Cartilage intermediate layer protein 2 (CILP2), Bos taurus

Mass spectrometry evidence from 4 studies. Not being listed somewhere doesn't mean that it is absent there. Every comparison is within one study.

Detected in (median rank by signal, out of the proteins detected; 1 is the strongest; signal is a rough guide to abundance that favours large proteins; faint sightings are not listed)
• sperm [no. 850 of 2100 (2 studies, 720 to 980)]

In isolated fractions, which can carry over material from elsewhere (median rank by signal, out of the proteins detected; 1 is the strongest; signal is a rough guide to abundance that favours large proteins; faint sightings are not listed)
• ovarian cortex, decellularized extracellular matrix [no. 26 of 1900 (1 study)]
• articular cartilage, culture medium [no. 39 of 470 (1 study)]

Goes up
• culture medium of knee articular cartilage explants from 1-2-week-old calves | dexamethasone vs none, both with injury plus cytokines | 1.6x (n=3)

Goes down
• culture medium of knee articular cartilage explants from 1-2-week-old calves | TNFα/IL-6/sIL-6R cytokines vs untreated | 2.7x (n=3)